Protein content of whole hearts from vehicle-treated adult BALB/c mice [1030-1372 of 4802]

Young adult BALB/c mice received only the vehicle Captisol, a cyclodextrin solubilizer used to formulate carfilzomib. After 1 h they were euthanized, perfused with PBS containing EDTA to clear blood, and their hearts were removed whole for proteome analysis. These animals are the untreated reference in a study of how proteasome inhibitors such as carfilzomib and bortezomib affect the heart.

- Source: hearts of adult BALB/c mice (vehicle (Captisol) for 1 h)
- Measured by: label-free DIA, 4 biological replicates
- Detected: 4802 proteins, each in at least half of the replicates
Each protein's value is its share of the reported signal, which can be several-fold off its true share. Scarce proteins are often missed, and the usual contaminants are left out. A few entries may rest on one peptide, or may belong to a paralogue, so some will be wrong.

Collagen alpha-1(IV) chain (Col4a1): 61 ppm; Ubiquitin carboxyl-terminal hydrolase 15 (Usp15): 61 ppm; Cell division control protein 42 homolog (Cdc42): 61 ppm; GrpE protein homolog 2, mitochondrial (Grpel2): 61 ppm; 5'-AMP-activated protein kinase subunit beta-2 (Prkab2): 61 ppm; Rab GDP dissociation inhibitor alpha (Gdi1): 61 ppm; UDP-N-acetylhexosamine pyrophosphorylase (Uap1): 61 ppm; Protein S100-A10 (S100a10): 60 ppm; Popeye domain-containing protein 1 (Popdc1): 60 ppm; Phospholipid hydroperoxide glutathione peroxidase GPX4 (Gpx4): 60 ppm; Importin-5 (Ipo5): 60 ppm; Coatomer subunit epsilon (Cope): 60 ppm.
Adenylosuccinate lyase (Adsl): 60 ppm; Integrin alpha-9 (Itga9): 60 ppm; Glycerophosphocholine phosphodiesterase GPCPD1 (Gpcpd1): 60 ppm; Glutaredoxin-related protein 5, mitochondrial (Glrx5): 60 ppm; Heterogeneous nuclear ribonucleoprotein M (Hnrnpm): 60 ppm; AP-2 complex subunit alpha-2 (Ap2a2): 60 ppm; TAR DNA-binding protein 43 (Tardbp): 60 ppm; Adenylyl cyclase-associated protein (Cap1): 59 ppm; Mitochondrial amidoxime reducing component 2 (Mtarc2): 59 ppm; Tetratricopeptide repeat protein 38 (Ttc38): 59 ppm; Serum paraoxonase/lactonase 3 (Pon3): 59 ppm; Nidogen-2 (NID-2): 59 ppm.
26S proteasome non-ATPase regulatory subunit 1 (Psmd1): 59 ppm; Hemopexin (Q8K1U6): 59 ppm; Methylmalonic aciduria type A homolog, mitochondrial (Mmaa): 59 ppm; 26S proteasome non-ATPase regulatory subunit 14 (Psmd14): 59 ppm; Small ribosomal subunit protein uS11 (Rps14): 59 ppm; DnaJ homolog subfamily C member 3 (Dnajc3): 59 ppm, detected in 2 of 4; NFU1 iron-sulfur cluster scaffold homolog, mitochondrial (Nfu1): 59 ppm; Calcium-transporting ATPase (Atp2a3): 59 ppm; NADH dehydrogenase [ubiquinone] 1 alpha subcomplex subunit 1 (Ndufa1): 59 ppm; Kinesin-like protein KIF1B (Kif1b): 59 ppm, detected in 3 of 4; N-acyl-aromatic-L-amino acid amidohydrolase (carboxylate-forming) (Acy3): 59 ppm; Ras-related protein Rab-18 (Rab18): 59 ppm.
Transmembrane emp24 domain-containing protein 4 (Tmed4): 58 ppm; Glutathione peroxidase 3 (Gpx3): 58 ppm; Eukaryotic initiation factor 4A-III (Eif4a3): 58 ppm; Histone H2A type 2-B (H2ac21): 58 ppm; 1-acyl-sn-glycerol-3-phosphate acyltransferase gamma (Agpat3): 58 ppm; Intermembrane lipid transfer protein VPS13C (Vps13c): 58 ppm; RNA-binding protein Musashi homolog 2 (Msi2): 58 ppm; E9Q3V6: 58 ppm; Proteasome subunit alpha type-5 (Psma5): 58 ppm; ER membrane protein complex subunit 9 (Emc9): 58 ppm; NAD-dependent protein deacylase sirtuin-5, mitochondrial (Sirt5): 58 ppm; NAD kinase 2, mitochondrial (Nadk2): 58 ppm.
Elongin-B (Elob): 58 ppm; Large ribosomal subunit protein mL45 (Mrpl45): 58 ppm; tRNA (guanine(37)-N(1))-methyltransferase (Trmt5): 58 ppm; Ras-related protein Ral-B (Ralb): 58 ppm; Nucleobindin-1 (Nucb1): 58 ppm; Son DNA binding protein (Son): 58 ppm; Protein transport protein Sec23A (Sec23a): 57 ppm; Alpha-1-syntrophin (Snta1): 57 ppm; Large ribosomal subunit protein eL24 (Rpl24): 57 ppm; Annexin A7 (Anxa7): 57 ppm; Ribosome-recycling factor, mitochondrial (Mrrf): 57 ppm; Pyrroline-5-carboxylate reductase 2 (Pycr2): 57 ppm.
Core histone macro-H2A.1 (Macroh2a1): 57 ppm; Polyribonucleotide nucleotidyltransferase 1, mitochondrial (Pnpt1): 57 ppm; Succinate dehydrogenase cytochrome b560 subunit, mitochondrial (Sdhc): 57 ppm; Ras-related protein Rab-6A (Rab6a): 56 ppm; Aminopeptidase N (Anpep): 56 ppm; AP-2 complex subunit mu (Ap2m1): 56 ppm; Large ribosomal subunit protein uL16 (Rpl10): 56 ppm; Kynurenine--oxoglutarate transaminase 1 (Kyat1): 56 ppm; Fermitin family homolog 2 (Fermt2): 56 ppm; cAMP-dependent protein kinase type II-alpha regulatory subunit (Prkar2a): 56 ppm; 14-3-3 protein eta (Ywhah): 56 ppm; Small ribosomal subunit protein mS31 (Mrps31): 56 ppm.
GRIP1 associated protein 1 (Gripap1): 56 ppm; Heat shock protein 105 kDa (Hsph1): 56 ppm; Bisphosphoglycerate mutase (Bpgm): 56 ppm; [Pyruvate dehydrogenase [acetyl-transferring]]-phosphatase 2, mitochondrial (Pdp2): 56 ppm, detected in 3 of 4; Voltage-gated monoatomic cation channel TMEM109 (Tmem109): 56 ppm; Signal recognition particle receptor subunit beta (Srprb): 55 ppm; Leucyl-cystinyl aminopeptidase (Lnpep): 55 ppm; Large ribosomal subunit protein uL6 (Rpl9): 55 ppm; Sulfite oxidase, mitochondrial (Suox): 55 ppm; Y-box-binding protein 1 (Ybx1): 55 ppm; F6RPJ9: 55 ppm; Dynein light chain roadblock-type 1 (Dynlrb1): 55 ppm.
Proteasome subunit alpha type-2 (Psma2): 55 ppm; Proteasome subunit beta type-5 (Psmb5): 55 ppm; 6-phosphogluconate dehydrogenase, decarboxylating (Pgd): 55 ppm; Proteasome adapter and scaffold protein ECM29 (Ecpas): 54 ppm; Mitochondrial outer membrane protein SLC25A46 (Slc25a46): 54 ppm; Beta-centractin (Actr1b): 54 ppm; Acidic leucine-rich nuclear phosphoprotein 32 family member A (Anp32a): 54 ppm; DnaJ homolog subfamily C member 11 (Dnajc11): 54 ppm; Mitochondrial potassium channel ATP-binding subunit (Abcb8): 54 ppm; ENTH domain-containing protein (Clint1): 54 ppm; Small ribosomal subunit protein eS17 (Rps17): 54 ppm; Enoyl-[acyl-carrier-protein] reductase, mitochondrial (Mecr): 54 ppm.
SEC24 homolog B, COPII coat complex component (Sec24b): 54 ppm, detected in 2 of 4; Prolargin (Prelp): 54 ppm; Sorting nexin-2 (Snx2): 54 ppm, detected in 2 of 4; Transmembrane emp24 domain-containing protein 2 (Tmed2): 54 ppm; Glutamyl-tRNA(Gln) amidotransferase subunit B, mitochondrial (Gatb): 54 ppm; Vitamin D-binding protein (Gc): 54 ppm; 26S proteasome regulatory subunit 6A (Psmc3): 54 ppm; Lipid droplet-associated hydrolase (Ldah): 54 ppm, detected in 3 of 4; Actin-related protein 3 (Actr3): 54 ppm; Tyrosine-protein phosphatase non-receptor type 11 (Ptpn11): 54 ppm; Nucleolar protein 3 (Nol3): 54 ppm; Calcium uniporter protein, mitochondrial (Mcu): 53 ppm.
Mitogen-activated protein kinase kinase kinase 3 (Map3k3): 53 ppm; Carboxylesterase 1C (Ces1c): 53 ppm; NADH-cytochrome b5 reductase 3 (Cyb5r3): 53 ppm; Proteasome subunit alpha type-4 (Psma4): 53 ppm; Methylmalonyl-CoA epimerase, mitochondrial (Mcee): 53 ppm; Chemokine subfamily B Cys-X-Cys (Ppbp): 53 ppm; Inorganic pyrophosphatase (Ppa1): 53 ppm; Eukaryotic translation initiation factor 3 subunit E (Eif3e): 53 ppm; Protein disulfide-isomerase A4 (Pdia4): 53 ppm; Trans-1,2-dihydrobenzene-1,2-diol dehydrogenase (Dhdh): 53 ppm; Kinesin light chain (Klc1): 53 ppm, detected in 3 of 4; Catechol O-methyltransferase (Comt): 53 ppm.
Large ribosomal subunit protein uL22 (Rpl17): 53 ppm; Serine/threonine-protein kinase mTOR (Mtor): 53 ppm; SH3 domain-binding glutamic acid-rich protein (Sh3bgr): 53 ppm; Trimeric intracellular cation channel type A (Tmem38a): 53 ppm; V-type proton ATPase subunit C 1 (Atp6v1c1): 53 ppm; Malic enzyme (Me1): 52 ppm; Monoglyceride lipase (Mgll): 52 ppm; E3 ubiquitin-protein ligase RNF123 (Rnf123): 52 ppm; Ribosyldihydronicotinamide dehydrogenase [quinone] (Nqo2): 52 ppm; Isoaspartyl peptidase/L-asparaginase (Asrgl1): 52 ppm; Ubiquitin conjugation factor E4 (Ube4b): 52 ppm; Alpha-actinin-4 (Actn4): 52 ppm.
Perilipin-3 (Plin3): 52 ppm; Catenin beta-1 (Ctnnb1): 52 ppm; Large ribosomal subunit protein uL23m (Mrpl23): 52 ppm; Stalled ribosome sensor GCN1 (Gcn1): 52 ppm; Enhancer of mRNA-decapping protein 4 (Edc4): 52 ppm, detected in 3 of 4; Mitochondrial inner membrane protein OXA1L (Oxa1l): 52 ppm; Reticulon-4 (Rtn4): 52 ppm; Proteasome activator complex subunit 2 (Psme2): 52 ppm; Small ribosomal subunit protein mS29 (Dap3): 52 ppm; Ribosomal L1 domain-containing protein 1 (Rsl1d1): 52 ppm; Alpha-1-antitrypsin 1-4 (Serpina1d): 52 ppm; Sorting nexin-3 (Snx3): 52 ppm.
Structural maintenance of chromosomes flexible hinge domain-containing protein 1 (Smchd1): 51 ppm, detected in 3 of 4; Cysteine desulfurase (Nfs1): 51 ppm; NLR family member X1 (Nlrx1): 51 ppm; Desmocollin-2 (Dsc2): 51 ppm; Disco-interacting protein 2 homolog B (Dip2b): 51 ppm, detected in 3 of 4; Guanine nucleotide-binding protein G(s) subunit alpha (Gnas): 51 ppm; Kelch-like protein 41 (Klhl41): 51 ppm; Proteasome subunit beta type-3 (Psmb3): 51 ppm; Transcription factor A, mitochondrial (Tfam): 51 ppm; Peroxisomal coenzyme A diphosphatase NUDT7 (Nudt7): 51 ppm; Ribonuclease inhibitor (Rnh1): 51 ppm; 26S proteasome non-ATPase regulatory subunit 11 (Psmd11): 51 ppm.
FAD synthase (Flad1): 51 ppm; Fatty acid synthase (Fasn): 51 ppm, detected in 3 of 4; Eukaryotic initiation factor 4A-II (Eif4a2): 50 ppm; Hydroxymethylglutaryl-CoA lyase, mitochondrial (Hmgcl): 50 ppm; Dynactin subunit 2 (Dctn2): 50 ppm; Dipeptidase 1 (Dpep1): 50 ppm; Kinesin-like protein KIF21A (Kif21a): 50 ppm; Coronin (Coro6): 50 ppm; Extended synaptotagmin-1 (Esyt1): 50 ppm; Lamina-associated polypeptide 2, isoforms beta/delta/epsilon/gamma (Tmpo): 50 ppm; Glutathione peroxidase 7 (Gpx7): 50 ppm; Ubiquitin carboxyl-terminal hydrolase 24 (Usp24): 50 ppm.
Collagen alpha-1(II) chain (Col2a1): 50 ppm; ER membrane protein complex subunit 3 (Emc3): 49 ppm; Popeye domain-containing protein 2 (Popdc2): 49 ppm; Glycerol-3-phosphate dehydrogenase [NAD(+)], cytoplasmic (Gpd1): 49 ppm; Dehydrogenase/reductase SDR family member 7C (Dhrs7c): 49 ppm; Purine nucleoside phosphorylase (Pnp): 49 ppm; Thiosulfate sulfurtransferase (Tst): 49 ppm; Dermatopontin (Dpt): 49 ppm; Aminoacylase-1 (Acy1): 49 ppm; Heat shock 70 kDa protein 12B (Hspa12b): 49 ppm; Sorting nexin-5 (Snx5): 49 ppm; Xaa-Pro aminopeptidase 1 (Xpnpep1): 49 ppm.
Programmed cell death protein 4 (Pdcd4): 49 ppm, detected in 2 of 4; 26S proteasome regulatory subunit 7 (Psmc2): 49 ppm; Mitochondrial chaperone BCS1 (Bcs1l): 49 ppm; 26S proteasome non-ATPase regulatory subunit 7 (Psmd7): 49 ppm; Myosin-14 (Myh14): 49 ppm; Bifunctional polynucleotide phosphatase/kinase (Pnkp): 49 ppm; PGC-1 and ERR-induced regulator in muscle protein 1 (Perm1): 49 ppm; Golgin subfamily A member 4 (Golga4): 49 ppm; Platelet endothelial cell adhesion molecule (Pecam1): 48 ppm, detected in 2 of 4; T-complex protein 1 subunit zeta (Cct6a): 48 ppm; Myosin regulatory light polypeptide 9 (Myl9): 48 ppm; Phosphoribosyl pyrophosphate synthase-associated protein 1 (Prpsap1): 48 ppm, detected in 3 of 4.
Gephyrin (Gphn): 48 ppm, detected in 2 of 4; Dolichyl-diphosphooligosaccharide--protein glycosyltransferase 48 kDa subunit (Ddost): 48 ppm; Hsp90 co-chaperone Cdc37 (Cdc37): 48 ppm; Mitochondrial import receptor subunit TOM70 (Tomm70): 48 ppm; Chloride intracellular channel protein 1 (Clic1): 48 ppm; Obg-like ATPase 1 (Ola1): 48 ppm; 26S proteasome regulatory subunit 4 (Psmc1): 48 ppm; Tyrosine--tRNA ligase, mitochondrial (Yars2): 48 ppm; Nuclear receptor-binding protein 2 (Nrbp2): 48 ppm, detected in 2 of 4; 26S proteasome non-ATPase regulatory subunit 3 (Psmd3): 48 ppm; Barrier-to-autointegration factor (Banf1): 48 ppm; Acylamino-acid-releasing enzyme (Apeh): 47 ppm.
Small ribosomal subunit protein eS10 (Gm49804): 47 ppm; ATP synthase subunit s, mitochondrial (Dmac2l): 47 ppm; Leiomodin-2 (Lmod2): 47 ppm; Phosphatidylinositol 3,4,5-trisphosphate 3-phosphatase and dual-specificity protein phosphatase PTEN (Pten): 47 ppm, detected in 2 of 4; Chondroitin sulfate proteoglycan 4 (Cspg4): 47 ppm, detected in 2 of 4; calcium/calmodulin-dependent protein kinase (Camk2g): 47 ppm; Serine/threonine-protein phosphatase 2A 56 kDa regulatory subunit (Ppp2r5d): 47 ppm; Dual specificity calcium/calmodulin-dependent 3',5'-cyclic nucleotide phosphodiesterase 1C (Pde1c): 47 ppm; NADH-ubiquinone oxidoreductase chain 2 (mt-Nd2): 47 ppm; Small ribosomal subunit protein uS12 (Rps23): 47 ppm; Cysteine-rich protein 1 (Crip1): 47 ppm; Transmembrane emp24 domain-containing protein 10 (Tmed10): 47 ppm.
Mimecan (Ogn): 46 ppm; Eukaryotic translation initiation factor 1 (Eif1): 46 ppm; Kinectin 1 (Ktn1): 46 ppm; ATP-citrate synthase (Acly): 46 ppm; Caldesmon 1 (Cald1): 46 ppm; Mesencephalic astrocyte-derived neurotrophic factor (Manf): 46 ppm; Carboxymethylenebutenolidase homolog (Cmbl): 46 ppm; UDP-glucose:glycoprotein glucosyltransferase 1 (Uggt1): 46 ppm; Annexin A11 (Anxa11): 46 ppm; S-phase kinase-associated protein 1 (Skp1): 46 ppm; Elongation factor 1-beta (Eef1b): 46 ppm; ATPase family AAA domain-containing protein 3A (Atad3a): 46 ppm.
Small ribosomal subunit protein uS9m (Mrps9): 46 ppm; Coagulation factor XIII A chain (F13a1): 46 ppm; Nck-associated protein 1 (Nckap1): 46 ppm; Spliceosome associated factor 3, U4/U6 recycling protein (Sart3): 46 ppm, detected in 3 of 4; Serine/threonine-protein phosphatase 2A 56 kDa regulatory subunit alpha isoform (Ppp2r5a): 46 ppm; Radixin (Rdx): 46 ppm; Serine/arginine-rich splicing factor 7 (Srsf7): 46 ppm; Nardilysin (Nrdc): 46 ppm; Lysine--tRNA ligase (Kars1): 45 ppm; Spectrin beta chain (Sptb): 45 ppm, detected in 3 of 4; Cathepsin B (Ctsb): 45 ppm; Large ribosomal subunit protein mL37 (Mrpl37): 45 ppm.
LIM and senescent cell antigen-like-containing domain protein 2 (Lims2): 45 ppm, detected in 3 of 4; Ubiquitin-like modifier-activating enzyme 6 (Uba6): 45 ppm; Eukaryotic translation initiation factor 2 subunit 1 (Eif2s1): 45 ppm; Alpha-soluble NSF attachment protein (Napa): 45 ppm; Mitochondrial Rho GTPase 2 (Rhot2): 45 ppm; AFG1-like ATPase (Afg1l): 45 ppm; Thymosin beta-10 (Tmsb10): 45 ppm; BLOC-1-related complex subunit 7 (Borcs7): 45 ppm; Glutamate--cysteine ligase regulatory subunit (Gclm): 45 ppm; Ubiquitin-conjugating enzyme E2 K (Ube2k): 45 ppm; Eukaryotic translation initiation factor 3 subunit A (Eif3a): 45 ppm; Syntenin-1 (Sdcbp): 45 ppm.
Protein farnesyltransferase/geranylgeranyltransferase type-1 subunit alpha (Fnta): 45 ppm; Rab GTPase-binding effector protein 1 (Rabep1): 45 ppm, detected in 3 of 4; Monoacylglycerol lipase ABHD6 (Abhd6): 45 ppm, detected in 2 of 4; Paralemmin A kinase anchor protein (Pakap): 45 ppm; Syntaxin-4 (Stx4): 45 ppm; Dolichyl-diphosphooligosaccharide--protein glycosyltransferase subunit 2 (Rpn2): 45 ppm; Polypyrimidine tract-binding protein 1 (Ptbp1): 45 ppm; Dystrobrevin (Dtna): 45 ppm; Cullin-5 (Cul5): 45 ppm; Y-box-binding protein 3 (Ybx3): 45 ppm; Profilin-2 (Pfn2): 45 ppm; Exportin-1 (Xpo1): 45 ppm.
Splicing factor 3B subunit 2 (Sf3b2): 45 ppm; Guanosine-3',5'-bis(diphosphate) 3'-pyrophosphohydrolase MESH1 (Hddc3): 45 ppm; Capping protein inhibiting regulator of actin like (Cracdl): 45 ppm, detected in 3 of 4; Integrin alpha-1 (Itga1): 44 ppm; Oxidoreductase-like domain-containing protein 1 (Oxld1): 44 ppm; Cytoskeleton-associated protein 4 (Ckap4): 44 ppm; Myotonin-protein kinase (Dmpk): 44 ppm; Erlin-2 (Erlin2): 44 ppm, detected in 3 of 4; Ragulator complex protein LAMTOR3 (Lamtor3): 44 ppm; L-threonine aldolase (Tha1): 44 ppm; Queuosine 5'-phosphate N-glycosylase/hydrolase (QNG1): 44 ppm; Phosphatidate cytidylyltransferase 2 (Cds2): 44 ppm.
Biliverdin reductase A (Blvra): 44 ppm; Copine-2 (Cpne2): 44 ppm; Ras GTPase-activating-like protein IQGAP1 (Iqgap1): 44 ppm, detected in 3 of 4; Mitochondrial import receptor subunit TOM6 homolog (Tomm6): 44 ppm; Carbonyl reductase [NADPH] 2 (Cbr2): 44 ppm; AP-3 complex subunit beta-1 (Ap3b1): 44 ppm; Ligand dependent nuclear receptor corepressor (Lcor): 44 ppm; E3 ubiquitin-protein ligase BRE1A (Rnf20): 43 ppm, detected in 2 of 4; Histone H1.1 (H1-1): 43 ppm; Dedicator of cytokinesis protein 4 (Dock4): 43 ppm; Fascin (Fscn1): 43 ppm; Arkadia (RNF111) N-terminal like PKA signaling regulator 2N (Ark2n): 43 ppm, detected in 3 of 4.
Serine/threonine-protein kinase OSR1 (Oxsr1): 43 ppm; Small ribosomal subunit protein uS15m (Mrps15): 43 ppm; Band 4.1-like protein 2 (Epb41l2): 43 ppm, detected in 2 of 4; Protein lin-7 homolog C (Lin7c): 43 ppm, detected in 3 of 4; Drebrin-like protein (Dbnl): 43 ppm; Secernin-3 (Scrn3): 43 ppm; Kininogen-1 (Kng1): 43 ppm; Proteasome subunit alpha type-7 (Psma7): 43 ppm; E3 UFM1-protein ligase 1 (Ufl1): 43 ppm, detected in 2 of 4; Transferrin receptor protein 1 (Tfrc): 43 ppm; Protein FAM135A (Fam135a): 43 ppm; Serine-threonine kinase receptor-associated protein (Strap): 43 ppm.
Protein mono-ADP-ribosyltransferase PARP12 (Parp12): 43 ppm, detected in 3 of 4; Phosphopantothenate--cysteine ligase (Ppcs): 43 ppm; Signal peptide peptidase (Hm13): 43 ppm; Acyl-coenzyme A thioesterase 9, mitochondrial (Acot9): 43 ppm; Ubiquitin carboxyl-terminal hydrolase 5 (Usp5): 43 ppm; NEDD8-conjugating enzyme Ubc12 (Ube2m): 43 ppm; Double-stranded RNA-specific adenosine deaminase (Adar): 42 ppm; Mitochondrial carrier homolog 1 (Mtch1): 42 ppm; PDZ and LIM domain protein 4 (Pdlim4): 42 ppm; Signal transducer and activator of transcription 3 (Stat3): 42 ppm; 1,4-alpha-glucan-branching enzyme (Gbe1): 42 ppm; MKIAA4032 protein (Mfn1): 42 ppm.
Mitochondrial transcription rescue factor 1 (Mtres1): 42 ppm; L-2-hydroxyglutarate dehydrogenase, mitochondrial (L2hgdh): 42 ppm; Vacuolar-sorting protein SNF8 (Snf8): 42 ppm; Ubiquitin thioesterase OTUB1 (Otub1): 42 ppm; Vesicle-associated membrane protein 3 (Vamp3): 42 ppm; Mitochondrial import inner membrane translocase subunit Tim9 (Timm9): 42 ppm; Alanine aminotransferase 1 (Gpt): 42 ppm; Nucleosome assembly protein 1-like 4 (Nap1l4): 42 ppm; Adipocyte plasma membrane-associated protein (Apmap): 42 ppm; Dr1-associated corepressor (Drap1): 42 ppm, detected in 3 of 4; Heterogeneous nuclear ribonucleoprotein A1 (Hnrnpa1): 42 ppm; Translocase of inner mitochondrial membrane 23 (Timm23): 42 ppm.
Phosphatidylinositol 3-kinase regulatory subunit alpha (Pik3r1): 42 ppm; Golgi apparatus protein 1 (Glg1): 42 ppm; Coiled-coil serine rich 1 (Ccser1): 42 ppm; 26S proteasome regulatory subunit 10B (Psmc6): 42 ppm; FAS-associated factor 1 (Faf1): 42 ppm; Sorting nexin-27 (Snx27): 41 ppm; Methylthioribulose-1-phosphate dehydratase (Apip): 41 ppm; GMP reductase 1 (Gmpr): 41 ppm; Prostaglandin F2 receptor negative regulator (Ptgfrn): 41 ppm, detected in 3 of 4; Haloacid dehalogenase-like hydrolase domain-containing protein 2 (Hdhd2): 41 ppm; Prolyl endopeptidase (Prep): 41 ppm; Ubiquitin carboxyl-terminal hydrolase isozyme L5 (Uchl5): 41 ppm.
Poly(rC)-binding protein 2 (Pcbp2): 41 ppm; Coatomer subunit zeta-1 (Copz1): 41 ppm; 26S proteasome non-ATPase regulatory subunit 2 (Psmd2): 41 ppm; Glycine cleavage system H protein, mitochondrial (Gcsh): 41 ppm; Cytochrome c oxidase assembly protein COX20, mitochondrial (Cox20): 41 ppm; Add3 protein (Add3): 41 ppm; Band 3 anion transport protein (Slc4a1): 41 ppm.